## CG9338 – UPAR/Ly6 domain-containing protein CG9338, Drosophila melanogaster

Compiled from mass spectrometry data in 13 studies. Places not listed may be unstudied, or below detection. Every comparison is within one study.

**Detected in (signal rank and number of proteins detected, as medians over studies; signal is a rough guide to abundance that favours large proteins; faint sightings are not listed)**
female reproductive tract | no. 290 of 1700 (1 study)
whole body | no. 640 of 3100 (3 studies, 630 to 1300)
head | no. 960 of 4600 (4 studies, 390 to 1400)
larva | no. 1100 of 5100 (2 studies, 640 to 1500)
male accessory gland | no. 610 of 1500 (1 study)
prepupa | no. 1400 of 6900 (1 study)
trachea | no. 440 of 700 (1 study)
midgut | no. 1500 of 2400 (1 study)

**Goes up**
salm knockdown vs wild type, in indirect flight muscles of adult Drosophila melanogaster: 11-fold (n=2)

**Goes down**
P. entomophila infection (6 h) vs uninfected, in dissected guts of adult male Drosophila melanogaster: 1.7-fold (n=5)
P. entomophila infection (16 h) vs uninfected, in dissected guts of adult male Drosophila melanogaster: 1.5-fold (n=5)
P. entomophila infection (16 h) vs uninfected, in dissected guts of adult female Drosophila melanogaster: 2.4-fold (n=5)

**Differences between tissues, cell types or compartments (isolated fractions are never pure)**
jump muscle vs flight muscle, in Drosophila melanogaster: 1.3-fold higher (n=2)